Trypanosoma cruzi Pumilio/PUF RNA binding protein 2 (TCDM_05259) [V5BJ54]

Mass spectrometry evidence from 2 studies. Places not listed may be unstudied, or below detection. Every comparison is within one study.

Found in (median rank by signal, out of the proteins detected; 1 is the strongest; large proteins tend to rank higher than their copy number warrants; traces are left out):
  cultured cells [rank 1300 of 3400 (2 studies, 1100 to 1500)]
  cultured cells (Trypanosoma cruzi with Rattus norvegicus) [rank 1800 of 3100 (1 study)]

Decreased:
  metacyclic trypomastigotes vs epimastigotes [Trypanosoma cruzi Sylvio X10 metacyclic trypomastigotes purified from culture vs Trypanosoma cruzi Sylvio X10 epimastigotes from axenic culture]: 3-fold (n=4)
  amastigotes vs epimastigotes [Trypanosoma cruzi Sylvio X10 amastigotes purified from infected H9-C2 cardiomyocyte cultures vs Trypanosoma cruzi Sylvio X10 epimastigotes from axenic culture]: 2.3-fold (n=4)
  cell-derived trypomastigotes vs epimastigotes [Trypanosoma cruzi Sylvio X10 cell culture-derived trypomastigotes from infected H9-C2 cardiomyocyte cultures vs Trypanosoma cruzi Sylvio X10 epimastigotes from axenic culture]: 2.8-fold (n=4)